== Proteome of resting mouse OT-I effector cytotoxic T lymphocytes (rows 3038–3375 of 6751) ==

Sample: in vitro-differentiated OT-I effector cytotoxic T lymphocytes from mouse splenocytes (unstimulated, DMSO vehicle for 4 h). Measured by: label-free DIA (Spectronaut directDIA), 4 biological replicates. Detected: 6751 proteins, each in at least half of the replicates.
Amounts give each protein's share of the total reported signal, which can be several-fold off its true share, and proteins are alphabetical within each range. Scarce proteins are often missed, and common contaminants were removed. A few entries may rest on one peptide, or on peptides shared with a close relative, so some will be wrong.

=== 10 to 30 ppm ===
symbol	name
A0A0A6YY64	6-phosphofructo-2-kinase/fructose-2,6-biphosphatase 3
A2A483	Zinc finger, MYND-type-containing 8
Abcd1	ATP-binding cassette sub-family D member 1
Acap2	Arf-GAP with coiled-coil, ANK repeat and PH domain-containing protein 2
Acot13	Acyl-coenzyme A thioesterase 13
Acot8	Acyl-coenzyme A thioesterase 8
Actr10	Actin-related protein 10
Acyp1	Acylphosphatase-1
Ado	2-aminoethanethiol dioxygenase
Akr1e2	1,5-anhydro-D-fructose reductase
Akt2	RAC-beta serine/threonine-protein kinase
Aldh1b1	Aldehyde dehydrogenase X, mitochondrial
Aldh4a1	Delta-1-pyrroline-5-carboxylate dehydrogenase, mitochondrial
Alg2	Alpha-1,3/1,6-mannosyltransferase ALG2
Anln	Anillin
Ap3s1	AP-3 complex subunit sigma-1
Apoo	MICOS complex subunit Mic26
Arfgef1	Brefeldin A-inhibited guanine nucleotide-exchange protein 1
Arglu1	Arginine and glutamate-rich protein 1
Armc1	Armadillo repeat-containing protein 1
Armc10	Armadillo repeat-containing protein 10
Armc8	Armadillo repeat-containing protein 8
Asf1b	Histone chaperone ASF1B
Asph	Aspartyl/asparaginyl beta-hydroxylase
Atl2	Atlastin-2
Atp6v1d	V-type proton ATPase subunit D
Bag5	BAG family molecular chaperone regulator 5
Bcl10	B-cell lymphoma/leukemia 10
Bod1l	Biorientation of chromosomes in cell division protein 1-like 1
Bptf	Bromodomain PHD finger transcription factor
Brcc3	Lys-63-specific deubiquitinase BRCC36
Cab39l	Calcium-binding protein 39-like
Calhm2	Calcium homeostasis modulator protein 2
Camk2d	Calcium/calmodulin-dependent protein kinase type II subunit delta
Cand2	Cullin-associated NEDD8-dissociated protein 2
Casp1	Caspase-1
Casp6	Caspase-6
Ccdc22	Coiled-coil domain-containing protein 22
Ccdc25	Coiled-coil domain-containing protein 25
Ccdc86	Coiled-coil domain-containing protein 86
Ccdc9	Coiled-coil domain-containing protein 9
Ccna2	Cyclin-A2
Cd3d	T-cell surface glycoprotein CD3 delta chain
Cd82	CD82 antigen
Cdk5	Cyclin-dependent kinase 5
Cdk7	Cyclin-dependent kinase 7
Cdkn1a	Cyclin-dependent kinase inhibitor 1
Celsr1	Cadherin EGF LAG seven-pass G-type receptor 1
Cetn2	Centrin-2
Cfap20	Cilia- and flagella-associated protein 20
Chlsn	Cholesin
Chm	Rab proteins geranylgeranyltransferase component A 1
Chmp1b2	Charged multivesicular body protein 1B2
Clcc1	Chloride channel CLIC-like protein 1
Clcn3	H(+)/Cl(-) exchange transporter 3
Clk3	Dual specificity protein kinase CLK3
Cnn3	Calponin-3
Cnot10	CCR4-NOT transcription complex subunit 10
Cog2	Conserved oligomeric Golgi complex subunit 2
Commd2	COMM domain-containing protein 2
Cox5a	Cytochrome c oxidase subunit 5A, mitochondrial
Cox5b	Cytochrome c oxidase subunit 5B, mitochondrial
Crebbp	Histone lysine acetyltransferase CREBBP
Cst7	Cystatin-F
Ctdspl2	CTD small phosphatase-like protein 2
Ctsw	Cathepsin W
Cwc25	Pre-mRNA-splicing factor CWC25 homolog
Cyp20a1	Cytochrome P450 20A1
Cyth4	Cytohesin-4
Czib	CXXC motif containing zinc binding protein
D3Z494	Aldo-keto reductase family 1, member B10 (aldose reductase)
Dap	Death-associated protein 1
Dbr1	Lariat debranching enzyme
Dcaf7	DDB1- and CUL4-associated factor 7
Dcun1d1	DCN1-like protein 1
Dcun1d5	DCN1-like protein 5
Ddb2	DNA damage-binding protein 2
Dennd11	DENN domain-containing protein 11
Dennd4c	DENN domain-containing protein 4C
Dera	Deoxyribose-phosphate aldolase
Dhrs7	Dehydrogenase/reductase SDR family member 7
Dhx33	ATP-dependent RNA helicase DHX33
Dip2b	Disco-interacting protein 2 homolog B
Dnaaf10	Dynein axonemal assembly factor 10
Dnajc1	DnaJ homolog subfamily C member 1
Dnmt3a	DNA (cytosine-5)-methyltransferase 3A
Dock1	Dedicator of cytokinesis protein 1
Dpp8	Dipeptidyl peptidase 8
Dr1	Protein Dr1
Dus3l	tRNA-dihydrouridine(47) synthase [NAD(P)(+)]-like
Dynll2	Dynein light chain 2, cytoplasmic
E9PVZ8	Golgi autoantigen, golgin subfamily b, macrogolgin 1
Eef1akmt2	EEF1A lysine methyltransferase 2
Ell	RNA polymerase II elongation factor ELL
Eloa	Elongin-A
Eme1	Structure-specific endonuclease subunit EME1
Emilin2	EMILIN-2
Enah	Protein enabled homolog
Epb41	Protein 4.1
Ercc2	General transcription and DNA repair factor IIH helicase subunit XPD
Esf1	ESF1 homolog
Espn	Espin
Ess2	Splicing factor ESS-2 homolog
Fads2	Acyl-CoA 6-desaturase
Fam177a1	Protein FAM177A1
Fam98a	Protein FAM98A
Fancd2	Fanconi anemia group D2 protein homolog
Fbxl8	F-box/LRR-repeat protein 8
Flot1	Flotillin-1
Flot2	Flotillin-2
Fnbp4	Formin-binding protein 4
Fnta	Protein farnesyltransferase/geranylgeranyltransferase type-1 subunit alpha
Frmd8	FERM domain-containing protein 8
Fyn	Tyrosine-protein kinase Fyn
Gem	GTP-binding protein GEM
Gemin2	Gem-associated protein 2
Ggh	Gamma-glutamyl hydrolase
Gid8	Glucose-induced degradation protein 8 homolog
Gnpat	Dihydroxyacetone phosphate acyltransferase
Gnpda2	Glucosamine-6-phosphate deaminase 2
Gpkow	G-patch domain and KOW motifs-containing protein
Gsk3a	Glycogen synthase kinase-3 alpha
Gtf3c5	General transcription factor 3C polypeptide 5
Guk1	Guanylate kinase
Haus5	HAUS augmin-like complex subunit 5
Haus6	HAUS augmin-like complex, subunit 6
Hectd4	HECT domain E3 ubiquitin protein ligase 4
Helz2	3'-5' exoribonuclease HELZ2
Higd1a	HIG1 domain family member 1A, mitochondrial
Hjurp	Holliday junction recognition protein
Hsd17b8	(3R)-3-hydroxyacyl-CoA dehydrogenase
Htatip2	Protein HTATIP2
Ifi30	Gamma-interferon-inducible lysosomal thiol reductase
Ikbkg	NF-kappa-B essential modulator
Il2rb	Interleukin-2 receptor subunit beta
Ints9	Integrator complex subunit 9
Irf2bpl	Probable E3 ubiquitin-protein ligase IRF2BPL
Itch	E3 ubiquitin-protein ligase Itchy
Itpr1	Inositol 1,4,5-trisphosphate-gated calcium channel ITPR1
Jaml	Junctional adhesion molecule-like
Junb	Transcription factor JunB
Kat7	Histone acetyltransferase KAT7
Kif21b	Kinesin-like protein KIF21B
Lamp1	Lysosome-associated membrane glycoprotein 1
Lamtor1	Ragulator complex protein LAMTOR1
Lamtor2	Ragulator complex protein LAMTOR2
Lancl2	LanC-like protein 2
Ldhb	L-lactate dehydrogenase B chain
Lemd3	Inner nuclear membrane protein Man1
Limd1	LIM domain-containing protein 1
Lmf1	Lipase maturation factor 1
Lmf2	Lipase maturation factor 2
Lpp	Lipoma-preferred partner homolog
Lsg1	Large subunit GTPase 1 homolog
Ltb4r	Leukotriene B4 receptor 1
Ly6a	Lymphocyte antigen 6A-2/6E-1
Me1	NADP-dependent malic enzyme
Med1	Mediator of RNA polymerase II transcription subunit 1
Mettl13	eEF1A lysine and N-terminal methyltransferase
Mettl3	N(6)-adenosine-methyltransferase catalytic subunit METTL3
Mff	Mitochondrial fission factor
Mgat1	Alpha-1,3-mannosyl-glycoprotein 2-beta-N-acetylglucosaminyltransferase
Mib2	E3 ubiquitin-protein ligase MIB2
Mier1	Mesoderm induction early response protein 1
Mlh1	DNA mismatch repair protein Mlh1
Mnat1	CDK-activating kinase assembly factor MAT1
Mocs3	Adenylyltransferase and sulfurtransferase MOCS3
Morf4l1	Mortality factor 4-like protein 1
Mrpl18	Large ribosomal subunit protein uL18m
Mrpl22	Large ribosomal subunit protein uL22m
Mrpl23	Large ribosomal subunit protein uL23m
Mrpl38	Large ribosomal subunit protein mL38
Mrpl40	Large ribosomal subunit protein mL40
Mrpl47	Large ribosomal subunit protein uL29m
Mrps2	Small ribosomal subunit protein uS2m
Mrps35	Small ribosomal subunit protein mS35
Mrps7	Small ribosomal subunit protein uS7m
Mtmr9	Myotubularin-related protein 9
Myd88	Myeloid differentiation primary response protein MyD88
Naa30	N-alpha-acetyltransferase 30
Naga	Alpha-N-acetylgalactosaminidase
Nat2	Arylamine N-acetyltransferase 2
Ndufa6	NADH dehydrogenase [ubiquinone] 1 alpha subcomplex subunit 6
Ndufs4	NADH dehydrogenase [ubiquinone] iron-sulfur protein 4, mitochondrial
Nelfe	Negative elongation factor E
Nfs1	Cysteine desulfurase
Nfu1	NFU1 iron-sulfur cluster scaffold homolog, mitochondrial
Nipsnap3b	Protein NipSnap homolog 3B
Nmt2	Glycylpeptide N-tetradecanoyltransferase 2
Nop53	Ribosome biogenesis protein NOP53
Nrf1	Nuclear respiratory factor 1
Nsd3	Histone-lysine N-methyltransferase NSD3
Nt5c3a	Cytosolic 5'-nucleotidase 3A
Nt5dc1	5'-nucleotidase domain-containing protein 1
Ntpcr	Cancer-related nucleoside-triphosphatase homolog
Nudcd3	NudC domain-containing protein 3
Nufip2	FMR1-interacting protein NUFIP2
Oard1	ADP-ribose glycohydrolase OARD1
Orc2	Origin recognition complex subunit 2
P01851	T-cell receptor beta-2 chain C region
Pam16	Mitochondrial import inner membrane translocase subunit TIM16
Papss1	Bifunctional 3'-phosphoadenosine 5'-phosphosulfate synthase 1
Patl1	Protein PAT1 homolog 1
Pcid2	PCI domain-containing protein 2
Pctp	Phosphatidylcholine transfer protein
Phax	Phosphorylated adapter RNA export protein
Phf14	PHD finger protein 14
Phip	PH-interacting protein
Phox2b	Paired mesoderm homeobox protein 2B
Pih1d1	PIH1 domain-containing protein 1
Pitpnc1	Cytoplasmic phosphatidylinositol transfer protein 1
Plbd2	Putative phospholipase B-like 2
Plin2	Perilipin-2
Plscr1	Phospholipid scramblase 1
Pofut1	GDP-fucose protein O-fucosyltransferase 1
Pogz	Pogo transposable element with ZNF domain
Polr3f	DNA-directed RNA polymerase III subunit RPC6
Ppil3	Peptidyl-prolyl cis-trans isomerase-like 3
Ppp1r11	E3 ubiquitin-protein ligase PPP1R11
Ppp1r12c	Protein phosphatase 1 regulatory subunit 12C
Ppp1r2	Protein phosphatase inhibitor 2
Ppp2r5a	Serine/threonine-protein phosphatase 2A 56 kDa regulatory subunit alpha isoform
Ppp3ca	Protein phosphatase 3 catalytic subunit alpha
Ppp3r1	Calcineurin subunit B type 1
Ppp4r1	Serine/threonine-protein phosphatase 4 regulatory subunit 1
Prkar2b	cAMP-dependent protein kinase type II-beta regulatory subunit
Prkd2	Serine/threonine-protein kinase D2
Prmt7	Protein arginine N-methyltransferase 7
Prpf18	Pre-mRNA-splicing factor 18
Prpf38b	Pre-mRNA-splicing factor 38B
Psmg3	Proteasome assembly chaperone 3
Pus10	tRNA pseudouridine synthase Pus10
Pxn	Paxillin
Qrich1	Transcriptional regulator QRICH1
Rab9a	Ras-related protein Rab-9A
Rad18	E3 ubiquitin-protein ligase RAD18
Rap2b	Ras-related protein Rap-2b
Rap2c	Ras-related protein Rap-2c
Rars2	Probable arginine--tRNA ligase, mitochondrial
Rbck1	RanBP-type and C3HC4-type zinc finger-containing protein 1
Rbm33	RNA-binding protein 33
Rcn3	Reticulocalbin-3
Rcor1	REST corepressor 1
Recql	ATP-dependent DNA helicase Q1
Reps1	RalBP1-associated Eps domain-containing protein 1
Rheb	GTP-binding protein Rheb
Rhot1	Mitochondrial Rho GTPase 1
Riok1	Serine/threonine-protein kinase RIO1
Riox1	Ribosomal oxygenase 1
Rnf31	E3 ubiquitin-protein ligase RNF31
Rngtt	mRNA-capping enzyme
Romo1	Reactive oxygen species modulator 1
Rraga	Ras-related GTP-binding protein A
Rrm2b	Ribonucleoside-diphosphate reductase subunit M2 B
Scly	Selenocysteine lyase
Sdr39u1	Epimerase family protein SDR39U1
Selenot	Thioredoxin reductase-like selenoprotein T
Setd7	Histone-lysine N-methyltransferase SETD7
Sh2d1a	SH2 domain-containing protein 1A
Sh3glb2	Endophilin-B2
Slc15a4	Solute carrier family 15 member 4
Slc25a10	Mitochondrial dicarboxylate carrier
Slc30a7	Zinc transporter 7
Slirp	SRA stem-loop-interacting RNA-binding protein, mitochondrial
Smarcal1	SWI/SNF-related matrix-associated actin-dependent regulator of chromatin subfamily A-like protein 1
Smg8	Nonsense-mediated mRNA decay factor SMG8
Snx17	Sorting nexin-17
Sp1	Transcription factor Sp1
Spout1	28S rRNA (uridine-N(3))-methyltransferase
Srbd1	S1 RNA-binding domain-containing protein 1
Srek1	Splicing regulatory glutamine/lysine-rich protein 1
Stard4	StAR-related lipid transfer protein 4
Stk38	Serine/threonine-protein kinase 38
Stn1	CST complex subunit STN1
Strbp	Spermatid perinuclear RNA-binding protein
Strn3	Striatin-3
Stxbp5	Syntaxin-binding protein 5
Sugp1	SURP and G-patch domain-containing protein 1
Sumo2	Small ubiquitin-related modifier 2
Sun1	SUN domain-containing protein 1
Supt4h1a/Supt4h1b	Transcription elongation factor SPT4-A
Supv3l1	ATP-dependent RNA helicase SUPV3L1, mitochondrial
Suv39h1	Histone-lysine N-methyltransferase SUV39H1
Svil	Supervillin
Synj2bp	Synaptojanin-2-binding protein
Taf2	Transcription initiation factor TFIID subunit 2
Tamm41	Phosphatidate cytidylyltransferase, mitochondrial
Tars2	Threonine--tRNA ligase, mitochondrial
Tbc1d13	TBC1 domain family member 13
Tbcc	Tubulin-specific chaperone C
Tfdp1	Transcription factor Dp-1
Thyn1	Thymocyte nuclear protein 1
Timm17b	Mitochondrial import inner membrane translocase subunit Tim17-B
Tma7	Translation machinery-associated protein 7
Tmem209	Transmembrane protein 209
Tmem30a	Cell cycle control protein 50A
Tmx2	Thioredoxin-related transmembrane protein 2
Tmx4	Thioredoxin-related transmembrane protein 4
Toe1	Target of EGR1 protein 1
Tom1	Target of Myb1 membrane trafficking protein
Traf3ip3	TRAF3-interacting JNK-activating modulator
Trafd1	TRAF-type zinc finger domain-containing protein 1
Trappc5	Trafficking protein particle complex subunit 5
Trim33	E3 ubiquitin-protein ligase TRIM33
Trim5	Tripartite motif-containing 5
Trim56	E3 ubiquitin-protein ligase TRIM56
Tspo	Translocator protein
Ttc39b	Tetratricopeptide repeat protein 39B
Ttf2	Transcription termination factor 2
Tut4	Terminal uridylyltransferase 4
Twf1	Twinfilin-1
Txnip	Thioredoxin-interacting protein
Ube2j1	Ubiquitin-conjugating enzyme E2 J1
Ube2q1	Ubiquitin-conjugating enzyme E2 Q1
Ube2s	Ubiquitin-conjugating enzyme E2 S
Ube3c	Ubiquitin-protein ligase E3C
Ubr7	Putative E3 ubiquitin-protein ligase UBR7
Ufsp2	Ufm1-specific protease 2
Ulk3	Serine/threonine-protein kinase ULK3
Upf3b	UPF3 regulator of nonsense transcripts homolog B (yeast)
Usp48	Ubiquitin carboxyl-terminal hydrolase 48
Utp11	Probable U3 small nucleolar RNA-associated protein 11
Utrn	Utrophin
Vamp8	Vesicle-associated membrane protein 8
Vma21	Vacuolar ATPase assembly integral membrane protein Vma21
Vps28	Vacuolar protein sorting-associated protein 28 homolog
Vps35l	VPS35 endosomal protein-sorting factor-like
Vps51	Vacuolar protein sorting-associated protein 51 homolog
Wbp2	WW domain-binding protein 2
Wdr37	WD repeat-containing protein 37
Wdr6	tRNA (34-2'-O)-methyltransferase regulator WDR6
Wdr76	WD repeat-containing protein 76
Xrcc1	DNA repair protein XRCC1
Yipf5	Protein YIPF5
Ythdf1	YTH domain-containing family protein 1
Zbp1	Z-DNA-binding protein 1
Zbtb8os	Protein archease
Znf148	Zinc finger protein 148